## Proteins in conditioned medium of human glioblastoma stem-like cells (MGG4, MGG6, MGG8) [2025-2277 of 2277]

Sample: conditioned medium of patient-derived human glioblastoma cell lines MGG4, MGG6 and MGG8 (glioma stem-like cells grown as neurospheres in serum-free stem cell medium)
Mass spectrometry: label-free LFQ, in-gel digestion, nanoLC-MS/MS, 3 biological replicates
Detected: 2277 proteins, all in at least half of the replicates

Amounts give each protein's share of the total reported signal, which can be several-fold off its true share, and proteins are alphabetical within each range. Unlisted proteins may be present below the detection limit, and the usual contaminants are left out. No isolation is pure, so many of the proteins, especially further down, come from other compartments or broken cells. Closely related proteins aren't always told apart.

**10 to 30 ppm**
Symbol	Annotated in
ACOT13	cytoplasm and cytosol
BAG3	nucleus and cytoplasm
CARM1	nucleus and cytoplasm
CHMP4A	cytoplasmic vesicle membrane and late endosome membrane
CRTAP	secreted and extracellular space
CTSL	lysosome and apical cell membrane
DCBLD2	membrane
DDX5	nucleus and nucleolus
DHPS	
DKC1	nucleus and nucleolus
DNAAF10	dynein axonemal particle
DNM1L	cytoplasm and cytosol
ENPP4	cell membrane
ERBB3	cell membrane and secreted
EXOSC9	cytoplasm and nucleus
GRWD1	nucleus and nucleolus
GSTZ1	cytoplasm
HDHD5	
HTATSF1	nucleus and chromosome
IFT27	cell projection and cilium
K7X7W7	
K7XLT0	
LRRC57	membrane
LSM12	cytoplasm
MAD2L1	nucleus and chromosome
MDP1	
NAA50	cytoplasm and nucleus
NECAP1	cytoplasmic vesicle and clathrin-coated vesicle membrane
NFYC	nucleus
NUSAP1	cytoplasm and nucleus
PXDN	secreted and extracellular space
RABL6	cytoplasm and nucleus
RALY	nucleus
RBM15	nucleus and nucleoplasm
RBM39	nucleus
RWDD1	
SCAF11	nucleus
SEMA4D	cell membrane
SH3GL1	cytoplasm and early endosome membrane
SIN3A	nucleus and nucleolus
SIRT5	mitochondrion and cytoplasm
SRRT	nucleus and nucleoplasm
SSU72	nucleus and cytoplasm
STX6	Golgi and recycling endosome membrane
TRMT112	nucleus and nucleoplasm
TSG101	cytoplasm and early endosome membrane
UBA5	cytoplasm and nucleus
UTP25	nucleus and nucleolus
WDFY1	early endosome

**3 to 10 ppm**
Gene	Annotated in
ABCF2	
ABI1	cytoplasm and nucleus
ADNP	nucleus and chromosome
ANGPTL2	secreted
ARF6	cytoplasm and cytosol
ARFGAP1	cytoplasm and Golgi
ARFGAP3	cytoplasm and Golgi
ARFGEF2	cytoplasm and membrane
ARSB	lysosome and cell surface
ASCC1	nucleus
ATP1B3	apical cell membrane and basolateral cell membrane
ATXN2L	membrane and cytoplasm
BAG5	
BANF1	nucleus and chromosome
BAX	mitochondrion and cytoplasm
BLOC1S2	cytoplasm and cytoskeleton
BMP1	Golgi and secreted
BPGM	
C11orf68	
C1R	secreted and cell surface
CAPG	nucleus and cytoplasm
CDK5RAP3	endoplasmic reticulum and cytoplasm
CFDP1	chromosome and centromere
CFI	secreted and extracellular space
CHI3L1	secreted and extracellular space
CHKB	
CHMP3	cytoplasm and cytosol
CHST3	Golgi
CLPB	mitochondrion
CLYBL	mitochondrion
CMTR1	nucleus
CNPY3	endoplasmic reticulum
COL9A2	secreted and extracellular space
COMMD3	cytoplasm and nucleus
COMMD8	cytoplasm and nucleus
CTBP1	cytoplasm and nucleus
CTNNB1	cytoplasm and nucleus
CUX1	nucleus
DCK	nucleus
DCTN5	cytoplasm and cytoskeleton
DCTN6	cytoplasm and cytoskeleton
DGAT2L6	endoplasmic reticulum
DHX38	nucleus
DNAAF5	cytoplasm and dynein axonemal particle
DNAJB1	cytoplasm and nucleus
DNAJC13	early endosome and early endosome membrane
DNAJC2	nucleus and cytoplasm
DYNC1LI1	cytoplasm and chromosome
E0TLK4	
EIF2B5	cytoplasm and cytosol
ENSA	cytoplasm
ESYT2	cell membrane and endoplasmic reticulum
ETFB	mitochondrion
EXOSC6	cytoplasm and nucleus
FBXO22	cytoplasm and nucleus
FHL3	nucleus and cytoplasm
GABARAP/GABARAPL1	endomembrane system and cytoplasm
GALNT6	Golgi
GBP1	cytoplasmic vesicle membrane and Golgi
GEMIN6	nucleus and nucleoplasm
GGA1	Golgi and endosome membrane
GIGYF2	
GIT2	
GLB1	lysosome and cytoplasm
GNAI3	cytoplasm and cell membrane
GNAQ	cell membrane and Golgi
GPRC5B	cell membrane and cytoplasmic vesicle membrane
GPX3	secreted
GSK3B	cytoplasm and nucleus
HECTD3	cytoplasm and perinuclear region
HERC4	cytoplasm and cytosol
HSPE1-MOB4	
INPP1	
ITGA6	cell membrane
ITSN1	endomembrane system and synapse
JMJD7	nucleus and cytoplasm
JUP	cell junction and adherens junction
K7X1V0	
K7X1Y7	
K7X374	
K7X8B7	
K7X8D7	
K7X8P1	
K7X951	
K7X9T4	
K7XA21	
K7XA59	
K7XLY6	
K7XXZ1	
K7XY01	
K7XY41	
K7XYV5	
K7XZ58	
KLC1	cell projection and growth cone
LRP2	apical cell membrane and endosome lumen
LSM6	cytoplasm and nucleus
LTBP2	secreted and extracellular space
LUC7L3	nucleus
LYPLA2	cytoplasm
MAPRE3	cytoplasm and cytoskeleton
MCMBP	nucleus
MFNG	Golgi
MTSS2	cytoplasm and cell projection
MVB12B	endosome and late endosome membrane
MYO6	Golgi and nucleus
NANP	
NCOA5	nucleus
NDE1/NDEL1	cytoplasm and cytoskeleton
NHEJ1	nucleus and chromosome
NHERF2	endomembrane system and nucleus
NHLRC3	secreted
NIP7	nucleus and nucleolus
NOL7	nucleus and nucleolus
NOVA2	nucleus
NUDT19	peroxisome
OGFR	cytoplasm and nucleus
OXSR1	cytoplasm
PCDH7	cell membrane
PDIA5	endoplasmic reticulum
PDS5A	nucleus
PLAU	secreted
PMM2	cytoplasm
PMPCB	mitochondrion
POFUT2	endoplasmic reticulum and Golgi
PPID	cytoplasm and nucleus
PPP6R1	cytoplasm
PPT2	lysosome
PRKAG1	
PRMT6	nucleus
PRPF4	nucleus
PTGES3	cytoplasm
PUS1	mitochondrion and nucleus
PYCR3	cytoplasm
RAB21	endoplasmic reticulum and Golgi
RAB3GAP2	cytoplasm and endoplasmic reticulum
RABEP1	cytoplasm and early endosome
RABGGTB	
RAP2B/RAP2C/RAP2A	recycling endosome membrane
RBFOX2/RBFOX1	nucleus and cytoplasm
RBX1	cytoplasm and nucleus
RIOX2	nucleus and nucleolus
RNMT	nucleus
ROCK1	cytoplasm and cytoskeleton
RPL23	cytoplasm
RPL35A	cytoplasm
RPL38	cytoplasm
RPN1	endoplasmic reticulum and melanosome
RPS8	cytoplasm and membrane
RRM2B	cytoplasm and nucleus
RSF1	nucleus
S100A9	secreted and cytoplasm
SDC4	membrane and secreted
SEC24D	cytoplasmic vesicle and copii-coated vesicle membrane
SEMA4B	membrane
SEPTIN3	cytoplasm and cytoskeleton
SERPINA5	secreted and extracellular space
SERPINI1	secreted and cytoplasmic vesicle
SGTB	
SMCHD1	chromosome
SPR	cytoplasm
SRPX2	secreted and cytoplasm
SRRM2	nucleus
SRSF10/SRSF12	nucleus and cytoplasm
STUB1	cytoplasm and nucleus
SYNGR1	cytoplasmic vesicle and secretory vesicle
TBC1D22A	
TBC1D4	cytoplasm
THBS3	
THOC2	nucleus and cytoplasm
TIMP3	secreted and extracellular space
TIMP4	secreted
TK1	cytoplasm
TLE1/TLE4/TLE2/…	nucleus
TPRKB	cytoplasm and cytosol
TRIOBP	nucleus and cytoplasm
TRMT61A	nucleus
TSEN15	nucleus and nucleolus
UBE2H	
UBE2S	
UBE2Z	cytoplasm and nucleus
UBTF	nucleus and nucleolus
VIRMA	nucleus and nucleoplasm
VPS45	Golgi and endosome membrane
WDR13	nucleus
WDR44	cytoplasm and cytosol
XYLB	
XYLT2	Golgi and secreted
YTHDC1	nucleus
ZC3H4	chromosome
ZFR	nucleus and cytoplasm
ZNF622	cytoplasm and nucleus

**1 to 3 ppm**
Gene	Annotated in
AOC1	secreted and extracellular space
BCAS2	nucleus and nucleolus
DOHH	
DSP	cell junction and desmosome
K7X3G9	
MRGBP	nucleus
P4HA2	endoplasmic reticulum
RAB8B/RAB13	cell membrane and cytoplasmic vesicle
SRA1	nucleus and cytoplasm
THSD7A	cell membrane and cell projection
TOP2A	cytoplasm and nucleus
ZNF787	nucleus

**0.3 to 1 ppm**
Gene name	Annotated in
TNXB	secreted and extracellular space